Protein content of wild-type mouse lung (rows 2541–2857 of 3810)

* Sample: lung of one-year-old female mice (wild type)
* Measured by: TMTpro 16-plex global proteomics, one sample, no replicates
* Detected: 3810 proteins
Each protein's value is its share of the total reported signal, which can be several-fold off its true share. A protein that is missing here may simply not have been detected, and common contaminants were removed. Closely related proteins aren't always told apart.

Intermembrane lipid transfer protein VPS13A (Vps13a): 28 ppm; Chitinase-3-like protein 1 (Chi3l1): 28 ppm; BRISC and BRCA1-A complex member 1 (Babam1): 28 ppm; Charged multivesicular body protein 1a (Chmp1a): 28 ppm; Cathelicidin antimicrobial peptide (Camp): 28 ppm; SNW domain-containing protein 1 (Snw1): 28 ppm; Selenoprotein P (Selenop): 28 ppm; Nuclear factor NF-kappa-B p100 subunit (Nfkb2): 28 ppm; Mitochondrial intermediate peptidase (Mipep): 27 ppm; Integrin alpha-2 (Itga2): 27 ppm.
AP-1 complex subunit sigma-1A (Ap1s1): 27 ppm; Thioredoxin-related transmembrane protein 2 (Tmx2): 27 ppm; Acyl-coenzyme A thioesterase 11 (Acot11): 27 ppm; DDB1- and CUL4-associated factor 8 (Dcaf8): 27 ppm; Ribosome biogenesis protein WDR12 (Wdr12): 27 ppm; Signal transducing adapter molecule 2 (Stam2): 27 ppm; Golgin subfamily A member 3 (Golga3): 27 ppm; Cytoplasmic phosphatidylinositol transfer protein 1 (Pitpnc1): 27 ppm; Ral GTPase-activating protein subunit beta (Ralgapb): 27 ppm; SH2/SH3 adapter protein Nck1 (Nck1): 27 ppm.
Ras GTPase-activating protein-binding protein 2 (G3bp2): 27 ppm; Gamma-sarcoglycan (Sgcg): 27 ppm; Cleavage and polyadenylation specificity factor subunit 5 (Nudt21): 27 ppm; La-related protein 1 (Larp1): 27 ppm; Slit homolog 2 protein (Slit2): 27 ppm; Dynactin subunit 3 (Dctn3): 27 ppm; Transmembrane emp24 domain-containing protein 9 (Tmed9): 27 ppm; Phosphoribosyl pyrophosphate synthase-associated protein 1 (Prpsap1): 27 ppm; Oxidoreductase NAD-binding domain-containing protein 1 (Oxnad1): 27 ppm; NAD(P)H oxidoreductase RTN4IP1, mitochondrial (Rtn4ip1): 27 ppm.
Peroxisomal targeting signal 1 receptor (Pex5): 27 ppm; Zinc finger CCCH domain-containing protein 13 (Zc3h13): 27 ppm; Ubiquitin/ISG15-conjugating enzyme E2 L6 (Ube2l6): 27 ppm; Splicing regulator ARVCF (Arvcf): 27 ppm; Synaptopodin 2-like protein (Synpo2l): 27 ppm; Autophagy protein 5 (Atg5): 27 ppm; Partner of Y14 and mago (Pym1): 27 ppm; Methionine-R-sulfoxide reductase B2, mitochondrial (Msrb2): 27 ppm; Histamine N-methyltransferase (Hnmt): 27 ppm; Polyphosphoinositide phosphatase (Fig4): 27 ppm.
Vesicle transport through interaction with t-SNAREs homolog 1B (Vti1b): 27 ppm; Rab GTPase-binding effector protein 1 (Rabep1): 27 ppm; Metaxin-2 (Mtx2): 27 ppm; Complement C1q subcomponent subunit B (C1qb): 27 ppm; Proteasome inhibitor PI31 subunit (Psmf1): 27 ppm; Protein dpy-30 homolog (Dpy30): 27 ppm; Nicotinate-nucleotide pyrophosphorylase [carboxylating] (Qprt): 27 ppm; Leucine-rich repeat-containing protein 40 (Lrrc40): 27 ppm; Interferon-induced very large GTPase 1 (Gvin1): 27 ppm; U2 small nuclear ribonucleoprotein A' (Snrpa1): 27 ppm.
Ras-related protein Rab-22A (Rab22a): 27 ppm; Serine/threonine-protein kinase WNK1 (Wnk1): 27 ppm; Protein enabled homolog (Enah): 26 ppm; Transmembrane 9 superfamily member 4 (Tm9sf4): 26 ppm; Arf-GAP domain and FG repeat-containing protein 2 (Agfg2): 26 ppm; Threonine--tRNA ligase 2, cytoplasmic (Tars3): 26 ppm; V-type proton ATPase subunit G 1 (Atp6v1g1): 26 ppm; Antigen peptide transporter 2 (Tap2): 26 ppm; F-box only protein 22 (Fbxo22): 26 ppm; Transcription factor BTF3 homolog 4 (Btf3l4): 26 ppm.
Double-strand-break repair protein rad21 homolog (Rad21): 26 ppm; Nuclear transport factor 2 (Nutf2): 26 ppm; Exocyst complex component 6B (Exoc6b): 26 ppm; Cholesterol 24-hydroxylase (Cyp46a1): 26 ppm; Starch-binding domain-containing protein 1 (Stbd1): 26 ppm; Hydroxymethylglutaryl-CoA synthase, cytoplasmic (Hmgcs1): 26 ppm; Cdc42 effector protein 4 (Cdc42ep4): 26 ppm; Galectin-7 (Lgals7): 26 ppm; E3 ubiquitin-protein ligase KCMF1 (Kcmf1): 26 ppm; RNA cytidine acetyltransferase (Nat10): 26 ppm.
Endoplasmic reticulum junction formation protein lunapark (Lnpk): 26 ppm; Ubiquitin carboxyl-terminal hydrolase 39 (Usp39): 26 ppm; Cytokine-like nuclear factor N-PAC (Glyr1): 26 ppm; TRIO and F-actin-binding protein (Triobp): 26 ppm; Peptidyl-prolyl cis-trans isomerase G (Ppig): 26 ppm; WD repeat-containing protein 18 (Wdr18): 26 ppm; ATP-binding cassette sub-family B member 6 (Abcb6): 26 ppm; YTH domain-containing family protein 3 (Ythdf3): 26 ppm; Cytochrome c oxidase copper chaperone (Cox17): 26 ppm; Aspartoacylase (Aspa): 26 ppm.
NIF3-like protein 1 (Nif3l1): 26 ppm; Arf-GAP with SH3 domain, ANK repeat and PH domain-containing protein 2 (Asap2): 26 ppm; Cysteine and glycine-rich protein 2 (Csrp2): 26 ppm; Zinc finger protein 512 (Znf512): 26 ppm; Purkinje cell protein 4-like protein 1 (Pcp4l1): 26 ppm; Threonine--tRNA ligase, mitochondrial (Tars2): 26 ppm; Lysophospholipid acyltransferase 5 (Lpcat3): 26 ppm; Mitofusin-2 (Mfn2): 26 ppm; Cytosolic purine 5'-nucleotidase (Nt5c2): 26 ppm; Acyl-coenzyme A thioesterase 1 (Acot1): 25 ppm.
Thioredoxin domain-containing protein 12 (Txndc12): 25 ppm; GRIP1-associated protein 1 (Gripap1): 25 ppm; Protein FAM107B (Fam107b): 25 ppm; Calpain-5 (Capn5): 25 ppm; Hyccin 2 (Hycc2): 25 ppm; EH domain-binding protein 1-like protein 1 (Ehbp1l1): 25 ppm; Zinc finger CCCH domain-containing protein 4 (Zc3h4): 25 ppm; Mitogen-activated protein kinase 9 (Mapk9): 25 ppm; Acyl-coenzyme A thioesterase 3 (Acot3): 25 ppm; B-cell receptor-associated protein 29 (Bcap29): 25 ppm.
Syntaxin-16 (Stx16): 25 ppm; Regulation of nuclear pre-mRNA domain-containing protein 2 (Rprd2): 25 ppm; BCAS3 microtubule associated cell migration factor (Bcas3): 25 ppm; Coiled-coil domain-containing protein 6 (Ccdc6): 25 ppm; Translation initiation factor eIF2B subunit epsilon (Eif2b5): 25 ppm; Protein canopy homolog 3 (Cnpy3): 25 ppm; Thiamine pyrophosphokinase 1 (Tpk1): 25 ppm; Rab3 GTPase-activating protein catalytic subunit (Rab3gap1): 25 ppm; Tenascin (Tnc): 25 ppm; Ras-related GTP-binding protein A (Rraga): 25 ppm.
Sphingosine 1-phosphate receptor 1 (S1pr1): 25 ppm; Cytochrome c oxidase assembly factor 7 (Coa7): 25 ppm; Cilia- and flagella-associated protein 20 (Cfap20): 25 ppm; Pyrethroid hydrolase Ces2e (Ces2e): 25 ppm; Plexin-B1 (Plxnb1): 25 ppm; Probable leucine--tRNA ligase, mitochondrial (Lars2): 25 ppm; Small ribosomal subunit protein bS1m (Mrps28): 24 ppm; 5'-AMP-activated protein kinase catalytic subunit alpha-1 (Prkaa1): 24 ppm; Zinc finger and BTB domain-containing protein 20 (Zbtb20): 24 ppm; RAS guanyl-releasing protein 2 (Rasgrp2): 24 ppm.
Pre-mRNA-splicing factor RBM22 (Rbm22): 24 ppm; Elongation factor-like GTPase 1 (Efl1): 24 ppm; Ubiquitin carboxyl-terminal hydrolase MINDY-1 (Mindy1): 24 ppm; Dedicator of cytokinesis protein 9 (Dock9): 24 ppm; U4/U6 small nuclear ribonucleoprotein Prp31 (Prpf31): 24 ppm; DnaJ homolog subfamily C member 9 (Dnajc9): 24 ppm; NADH dehydrogenase [ubiquinone] 1 alpha subcomplex assembly factor 4 (Ndufaf4): 24 ppm; Protein arginine N-methyltransferase 5 (Prmt5): 24 ppm; DENN domain-containing protein 10 (Dennd10): 24 ppm; Calcium load-activated calcium channel (Tmco1): 24 ppm.
Acyl-CoA 6-desaturase (Fads2): 24 ppm; Solute carrier family 22 member 18 (Slc67a1): 24 ppm; Serine/threonine-protein kinase 3 (Stk3): 24 ppm; Integrin beta-5 (Itgb5): 24 ppm; DIS3-like exonuclease 2 (Dis3l2): 24 ppm; Replication termination factor 2 (Rtf2): 24 ppm; Cdc42-interacting protein 4 (Trip10): 24 ppm; ADP-ribosylation factor-like protein 6 (Arl6): 24 ppm; Peptidyl-glycine alpha-amidating monooxygenase (Pam): 24 ppm; Protein phosphatase 1H (Ppm1h): 24 ppm.
SWI/SNF-related matrix-associated actin-dependent regulator of chromatin subfamily E member 1 (Smarce1): 24 ppm; Glia maturation factor gamma (Gmfg): 24 ppm; Transcription initiation factor IIA subunit 1 (Gtf2a1): 24 ppm; BolA-like protein 2 (Bola2): 24 ppm; Liprin-alpha-3 (Ppfia3): 24 ppm; Alpha-sarcoglycan (Sgca): 24 ppm; N-acetyl-D-glucosamine kinase (Nagk): 24 ppm; PRA1 family protein 2 (Praf2): 24 ppm; Metastasis-associated protein MTA1 (Mta1): 24 ppm; FSD1-like protein (Fsd1l): 24 ppm.
Neurofibromin (Nf1): 24 ppm; Carbonic anhydrase 14 (Ca14): 23 ppm; Selenide, water dikinase 2 (Sephs2): 23 ppm; Centrosomal protein of 170 kDa protein B (Cep170b): 23 ppm; Syntaxin-binding protein 5 (Stxbp5): 23 ppm; Rabenosyn-5 (Rbsn): 23 ppm; Trafficking protein particle complex subunit 11 (Trappc11): 23 ppm; Signal recognition particle 9 kDa protein (Srp9): 23 ppm; Nuclear RNA export factor 1 (Nxf1): 23 ppm; GA-binding protein subunit beta-1 (Gabpb1): 23 ppm.
Rho family-interacting cell polarization regulator 1 (Ripor1): 23 ppm; Cleavage stimulation factor subunit 3 (Cstf3): 23 ppm; Lanosterol synthase (Lss): 23 ppm; DNA mismatch repair protein Msh2 (Msh2): 23 ppm; Ribosome-releasing factor 2, mitochondrial (Gfm2): 23 ppm; Integrin alpha-5 (Itga5): 23 ppm; Cyclin-G-associated kinase (Gak): 23 ppm; SPRY domain-containing protein 4 (Spryd4): 23 ppm; Large ribosomal subunit protein bL21m (Mrpl21): 23 ppm; ADP-ribosylation factor-like protein 15 (Arl15): 23 ppm.
Protein MON2 homolog (Mon2): 23 ppm; Elongin-C (Eloc): 23 ppm; Alanyl-tRNA editing protein Aarsd1 (Aarsd1): 23 ppm; ERC protein 2 (Erc2): 23 ppm; Glycine cleavage system H protein, mitochondrial (Gcsh): 23 ppm; GPI-anchor transamidase (Pigk): 23 ppm; Claudin-3 (Cldn3): 23 ppm; Cytochrome c oxidase assembly factor 3 homolog, mitochondrial (Coa3): 23 ppm; Metal transporter CNNM3 (Cnnm3): 23 ppm; Serine/threonine-protein kinase TAO3 (Taok3): 23 ppm.
Small ribosomal subunit protein mS26 (Mrps26): 23 ppm; Bifunctional UDP-N-acetylglucosamine 2-epimerase/N-acetylmannosamine kinase (Gne): 23 ppm; NPC intracellular cholesterol transporter 1 (Npc1): 23 ppm; Ubiquitin-conjugating enzyme E2 Z (Ube2z): 23 ppm; ATP-binding cassette sub-family F member 3 (Abcf3): 22 ppm; Coagulation factor XIII B chain (F13b): 22 ppm; Peroxisomal succinyl-coenzyme A thioesterase (Acot4): 22 ppm; Pigment epithelium-derived factor (Serpinf1): 22 ppm; Lysophospholipase-like protein 1 (Lyplal1): 22 ppm; AP-3 complex subunit sigma-1 (Ap3s1): 22 ppm.
Arylamine N-acetyltransferase 2 (Nat2): 22 ppm; Sodium-dependent phosphate transport protein 2A (Slc34a1): 22 ppm; Huntingtin-interacting protein K (Hypk): 22 ppm; Protein phosphatase 1B (Ppm1b): 22 ppm; Disabled homolog 2-interacting protein (Dab2ip): 22 ppm; Pantetheinase (Vnn1): 22 ppm; Mitochondrial pyruvate carrier 1 (Mpc1): 22 ppm; Small ribosomal subunit protein mS23 (Mrps23): 22 ppm; PITH domain-containing protein 1 (Pithd1): 22 ppm; Breakpoint cluster region protein (Bcr): 22 ppm.
SWI/SNF-related matrix-associated actin-dependent regulator of chromatin subfamily A member 4 (Smarca4): 22 ppm; TSC22 domain family protein 1 (Tsc22d1): 22 ppm; Transforming acidic coiled-coil-containing protein 1 (Tacc1): 22 ppm; Mitochondrial carrier homolog 1 (Mtch1): 22 ppm; Heat shock protein beta-8 (Hspb8): 22 ppm; Guanine nucleotide exchange factor DBS (Mcf2l): 22 ppm; THO complex subunit 2 (Thoc2): 22 ppm; DNA-directed RNA polymerases I, II, and III subunit RPABC3 (Polr2h): 22 ppm; Diacylglycerol kinase epsilon (Dgke): 22 ppm; Sphingosine-1-phosphate lyase 1 (Sgpl1): 22 ppm.
Dual specificity calcium/calmodulin-dependent 3',5'-cyclic nucleotide phosphodiesterase 1A (Pde1a): 22 ppm; Serine protease inhibitor Kazal-type 1 (Spink1): 22 ppm; Zinc finger CCHC domain-containing protein 8 (Zcchc8): 22 ppm; SH3 domain-binding glutamic acid-rich-like protein 2 (Sh3bgrl2): 22 ppm; Ceramide transfer protein (Cert1): 22 ppm; Elongator complex protein 3 (Elp3): 22 ppm; Parafibromin (Cdc73): 22 ppm; FHF complex subunit HOOK interacting protein 2A (Fhip2a): 22 ppm; Nuclear pore complex protein Nup50 (Nup50): 22 ppm; Cation-independent mannose-6-phosphate receptor (Igf2r): 22 ppm.
DNA-directed RNA polymerases I, II, and III subunit RPABC1 (Polr2e): 22 ppm; Zinc finger protein ZPR1 (Zpr1): 22 ppm; Transcription elongation factor SPT6 (Supt6h): 22 ppm; NudC domain-containing protein 2 (Nudcd2): 22 ppm; UPF0696 protein C11orf68 homolog (Bles03): 22 ppm; Iron-sulfur cluster co-chaperone protein HscB (Hscb): 21 ppm; RNA demethylase ALKBH5 (Alkbh5): 21 ppm; 7-dehydrocholesterol reductase (Dhcr7): 21 ppm; Multiple coagulation factor deficiency protein 2 homolog (Mcfd2): 21 ppm; Galectin-3-binding protein (Lgals3bp): 21 ppm.
Protein mono-ADP-ribosyltransferase PARP4 (Parp4): 21 ppm; ATP-binding cassette sub-family C member 2 (Abcc2): 21 ppm; Golgi integral membrane protein 4 (Golim4): 21 ppm; Endoplasmic reticulum membrane protein complex subunit 7 (Emc7): 21 ppm; Protein FAM234A (Fam234a): 21 ppm; Optineurin (Optn): 21 ppm; Ribonucleoside-diphosphate reductase large subunit (Rrm1): 21 ppm; E3 ubiquitin-protein ligase NEDD4-like (Nedd4l): 21 ppm; Mitochondrial nicotinamide adenine dinucleotide transporter SLC25A51 (Slc25a51): 21 ppm; Peroxisomal membrane protein PEX14 (Pex14): 21 ppm.
Alpha-ketoglutarate dehydrogenase component 4 (Kgd4): 21 ppm; CTP synthase 2 (Ctps2): 21 ppm; NAD-capped RNA hydrolase NUDT12 (Nudt12): 21 ppm; Replication protein A 14 kDa subunit (Rpa3): 21 ppm; Carboxylesterase 1E (Ces1e): 21 ppm; Chondroitin sulfate proteoglycan 4 (Cspg4): 21 ppm; Anamorsin (Ciapin1): 21 ppm; UPF0729 protein C18orf32 homolog (Q91WE4): 21 ppm; Nuclear pore complex protein Nup54 (Nup54): 21 ppm; Brefeldin A-inhibited guanine nucleotide-exchange protein 1 (Arfgef1): 21 ppm.
Spartin (Spart): 21 ppm; Sec1 family domain-containing protein 2 (Scfd2): 21 ppm; Gasdermin-D (Gsdmd): 21 ppm; Alkyldihydroxyacetonephosphate synthase, peroxisomal (Agps): 21 ppm; CYFIP-related Rac1 interactor A (Cyria): 21 ppm; Vacuolar protein sorting-associated protein 26C (Vps26c): 21 ppm; Vacuolar protein sorting-associated protein 37B (Vps37b): 21 ppm; Inositol 1,4,5-trisphosphate-gated calcium channel ITPR3 (Itpr3): 21 ppm; Ribonuclease T2-A (Rnaset2a): 21 ppm; Guanylate-binding protein 3 (Gbp3): 21 ppm.
Transmembrane protein 87A (Tmem87a): 21 ppm; Uroporphyrinogen decarboxylase (Urod): 21 ppm; Elongator complex protein 1 (Elp1): 21 ppm; Transmembrane protein 135 (Tmem135): 21 ppm; Multifunctional methyltransferase subunit TRM112-like protein (Trmt112): 21 ppm; Tyrosine-protein phosphatase non-receptor type 1 (Ptpn1): 21 ppm; Large ribosomal subunit protein uL24m (Mrpl24): 21 ppm; X-ray repair cross-complementing protein 6 (Xrcc6): 21 ppm; Cathepsin F (Ctsf): 21 ppm; RAC-beta serine/threonine-protein kinase (Akt2): 21 ppm.
Receptor-type tyrosine-protein phosphatase epsilon (Ptpre): 20 ppm; Protein jagunal homolog 1 (Jagn1): 20 ppm; Nuclear pore membrane glycoprotein 210 (Nup210): 20 ppm; N-acylglucosamine 2-epimerase (Renbp): 20 ppm; Small nuclear ribonucleoprotein F (Snrpf): 20 ppm; Eukaryotic translation initiation factor 4 gamma 3 (Eif4g3): 20 ppm; Ras-related protein Rab-9A (Rab9a): 20 ppm; Protein deacetylase HDAC6 (Hdac6): 20 ppm; Sulfotransferase 1B1 (Sult1b1): 20 ppm; Thialysine N-epsilon-acetyltransferase (Sat2): 20 ppm.
Ubiquitin carboxyl-terminal hydrolase MINDY-2 (Mindy2): 20 ppm; FHF complex subunit HOOK-interacting protein 1B (Fhip1b): 20 ppm; Vacuole membrane protein 1 (Vmp1): 20 ppm; Chitobiosyldiphosphodolichol beta-mannosyltransferase (Alg1): 20 ppm; Mitogen-activated protein kinase 12 (Mapk12): 20 ppm; Caskin-1 (Caskin1): 20 ppm; Protein transport protein Sec24A (Sec24a): 20 ppm; Surfeit locus protein 1 (Surf1): 20 ppm; Ribosome-recycling factor, mitochondrial (Mrrf): 20 ppm; HBS1-like protein (Hbs1l): 20 ppm.
Pyrroline-5-carboxylate reductase 2 (Pycr2): 20 ppm; Methylosome subunit pICln (Clns1a): 20 ppm; Microtubule-associated protein 1S (Map1s): 20 ppm; tRNA N6-adenosine threonylcarbamoyltransferase (Osgep): 20 ppm; Large neutral amino acids transporter small subunit 3 (Slc43a1): 20 ppm; Small ribosomal subunit protein mS22 (Mrps22): 20 ppm; ADP-sugar pyrophosphatase (Nudt5): 20 ppm; Trafficking protein particle complex subunit 12 (Trappc12): 20 ppm; Myeloperoxidase (Mpo): 20 ppm; Glutathione S-transferase Mu 4 (Gstm4): 20 ppm.
Protein MTSS 1 (Mtss1): 20 ppm; PAT complex subunit CCDC47 (Ccdc47): 20 ppm; Eukaryotic translation elongation factor 1 epsilon-1 (Eef1e1): 20 ppm; 5'-AMP-activated protein kinase subunit beta-1 (Prkab1): 20 ppm; Gamma-glutamyl hydrolase (Ggh): 20 ppm; MICOS complex subunit Mic25 (Chchd6): 20 ppm; Mitotic spindle assembly checkpoint protein MAD1 (Mad1l1): 20 ppm; Casein kinase II subunit alpha' (Csnk2a2): 20 ppm; Armadillo repeat-containing protein 6 (Armc6): 20 ppm; Small ribosomal subunit protein uS9m (Mrps9): 20 ppm.
A-kinase anchor protein 8 (Akap8): 20 ppm; Nuclear factor NF-kappa-B p105 subunit (Nfkb1): 20 ppm; Golgi membrane protein 1 (Golm1): 20 ppm; Jupiter microtubule associated homolog 1 (Jpt1): 19 ppm; Protein archease (Zbtb8os): 19 ppm; Synaptophysin-like protein 2 (Sypl2): 19 ppm; Serine/arginine-rich splicing factor 10 (Srsf10): 19 ppm.